# Importin 13 (IPO13), Chlorocebus sabaeus [A0A0D9S7I5]

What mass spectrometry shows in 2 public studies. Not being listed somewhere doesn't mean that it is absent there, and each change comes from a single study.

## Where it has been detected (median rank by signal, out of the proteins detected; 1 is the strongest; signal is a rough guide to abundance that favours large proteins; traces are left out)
- Vero E6 cells (Chlorocebus sabaeus with Severe acute respiratory syndrome coronavirus 2)  #2900 of 6100 (1 study)
- Vero E6 cells  #3000 of 6100 (1 study)
- COS-7 cells  #5400 of 7900 (1 study)